**PMT3 Dolichyl-phosphate-mannose--protein mannosyltransferase 3 in Saccharomyces cerevisiae**

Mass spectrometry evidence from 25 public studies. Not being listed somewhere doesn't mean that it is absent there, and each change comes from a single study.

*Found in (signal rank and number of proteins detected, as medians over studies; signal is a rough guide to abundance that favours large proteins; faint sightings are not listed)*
cultured cells	#2000 of 3900 (19 studies, middle half 1800 to 2400)

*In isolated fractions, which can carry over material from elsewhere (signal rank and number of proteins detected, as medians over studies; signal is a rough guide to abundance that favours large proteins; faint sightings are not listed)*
cultured cells, ER membranes, Elo3 immunoisolation	#120 of 2100 (1 study)
cultured cells, ER membranes, Rtn1 immunoisolation	#150 of 1600 (1 study)
cultured cells, carbonate-washed membranes	#500 of 2900 (1 study)
cultured cells, nucleus	#610 of 3400 (1 study)
cultured cells, vacuolar membrane	#590 of 2600 (1 study)

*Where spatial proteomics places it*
endoplasmic reticulum	yeast cells

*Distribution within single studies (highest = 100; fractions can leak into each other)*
fractions of cultured cells: ER membranes, Rtn1 immunoisolation 100, carbonate-washed membranes 19, crude membranes 8, whole 3
fractions of cultured cells: 6,000 g pellet 100, 3,000 g pellet 92, 1,000 g pellet 78, 12,000 g pellet 47, down to 24,000 g pellet 6

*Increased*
wild-type Saccharomyces cerevisiae cells grown in SCD medium; tunicamycin (4 h) vs untreated: 9.5x (n=4)
wild-type Saccharomyces cerevisiae cells grown in SCD medium; tunicamycin (2 h) vs untreated: 3.7x (n=4)
wild-type Saccharomyces cerevisiae cells grown in SCD medium; rpn4 deletion vs wild type, both untreated: 2.3x (n=4)
wild-type Saccharomyces cerevisiae cells grown in SCD medium; tunicamycin (4 h) vs untreated, in rpn4 deletion cells: 3.2x (n=4)
whole-cell homogenate of Saccharomyces cerevisiae (strain SSY122) cells grown in SCD medium; 8 mM DTT (2 h) vs untreated: 4.4x (n=3)
whole-cell homogenate of Saccharomyces cerevisiae (strain SSY122) cells grown in SCD medium; 2 ug/ml tunicamycin (3 h) vs untreated: 5.2x (n=3)

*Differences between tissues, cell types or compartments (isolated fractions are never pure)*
Saccharomyces cerevisiae cells expressing Elo3 bait grown in SCD complete medium; Elo3-isolated ER membranes vs whole cell lysate: 47x higher (n=3)
Saccharomyces cerevisiae cells expressing Rtn1 bait grown in SCD complete medium; Rtn1-isolated ER membranes vs whole cell lysate: 35x higher (n=3)